**Proteins co-purifying with FLAG-tagged HIV-1 Rev in infected human SupT1 T cells**

Rev is the HIV-1 protein that shuttles between nucleus and cytoplasm and exports intron-containing viral RNAs, including the genome, through the CRM1 pathway. SupT1 T cells were infected with single-round HIV-1 expressing FLAG-Myc-tagged Rev, or with a matched virus carrying mCherry-Nef and no tagged protein. Lysates treated with nuclease were then pulled down with anti-FLAG beads.

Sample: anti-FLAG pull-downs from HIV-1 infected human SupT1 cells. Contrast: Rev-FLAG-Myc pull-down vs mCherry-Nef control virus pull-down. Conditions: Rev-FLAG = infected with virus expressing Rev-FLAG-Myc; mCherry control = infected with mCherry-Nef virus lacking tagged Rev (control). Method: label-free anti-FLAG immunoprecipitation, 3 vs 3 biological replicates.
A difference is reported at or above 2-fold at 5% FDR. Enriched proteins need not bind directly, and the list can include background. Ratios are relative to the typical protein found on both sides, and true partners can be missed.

Of 918 proteins tested, 52 were enriched.

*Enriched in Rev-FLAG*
gene	fold_change	same_direction_in
SRP72	53×	3/3
RPS3A	33×	3/3
SRP68	32×	3/3
RPL7	28×	3/3
RPL8	28×	3/3
RPS8	24×	3/3
RPS6	23×	3/3
RPL7A	22×	3/3
DHX9	20×	3/3
RPL36AL/RPL36A	19×	3/3
HNRNPR	19×	3/3
SYNCRIP	18×	3/3
RPL27	18×	3/3
YBX1	18×	3/3
RPL6	18×	3/3
RPL24	18×	3/3
RPS4X	16×	3/3
RPS11	16×	3/3
RPS17	15×	3/3
HNRNPA0	15×	3/3
LARP7	15×	3/3
RPL17	14×	3/3
RPL18	14×	3/3
RPL10A	13×	3/3
RPL13	13×	3/3
ILF3	12×	3/3
RPS23	11×	3/3
RPL13A	10×	3/3
HNRNPL	9.9×	3/3
RPL28	9.6×	3/3
HNRNPU	9.4×	3/3
RPS26P11/RPS26	9.4×	3/3
RPLP2	9.2×	3/3
HNRNPA2B1	8.9×	3/3
UPF1	8.6×	3/3
NCL	8.5×	3/3
RPL18A	8.4×	3/3
RPS16	7.7×	3/3
RPLP0/RPLP0P6	7.6×	3/3
HNRNPA1/HNRNPA1L2	6.8×	3/3
RPL21	6.6×	3/3
HNRNPC	6.2×	3/3
RPL30	6.2×	3/3
RPS14	6.1×	3/3
HNRNPM	5.8×	3/3
RPS25	5.6×	3/3
NAP1L1	5.5×	3/3
RPS7	5.4×	3/3
PABPC1	5.3×	3/3
C1QBP	5.3×	3/3
NPM1	4.7×	3/3
RPL27A	4.2×	3/3

Many ribosomal proteins and the signal recognition particle subunits SRP68 and SRP72 co-purify with Rev. RNA-binding proteins such as DHX9, ILF3, YBX1, LARP7, UPF1 and several hnRNPs (R, Q, L, A0) also co-purify. Rev is concentrated in the nucleolus, where ribosomes are assembled, but highly basic ribosomal proteins are also frequent non-specific partners in RNA-binding protein pull-downs.